## PA1170 – TerC family protein, Pseudomonas aeruginosa

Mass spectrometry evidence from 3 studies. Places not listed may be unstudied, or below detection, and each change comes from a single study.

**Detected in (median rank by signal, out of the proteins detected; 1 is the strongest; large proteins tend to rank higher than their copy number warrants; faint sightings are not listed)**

- cultured cells (Pseudomonas aeruginosa with Pseudomonas phage phiKZ): rank 1500 of 3000 (2 studies, 1200 to 1800)
- cultured cells: rank 1600 of 3100 (2 studies, 1300 to 1800)

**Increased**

- carbenicillin (4 h) vs untreated 4 h control, in Pseudomonas aeruginosa clinical isolate LESB58 grown in cation-adjusted Mueller-Hinton broth: 2.6x (n=4)

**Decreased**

- hydrogen peroxide (2 h) vs untreated 2 h control, in Pseudomonas aeruginosa clinical isolate LESB58 grown in cation-adjusted Mueller-Hinton broth: 6.3x (n=4)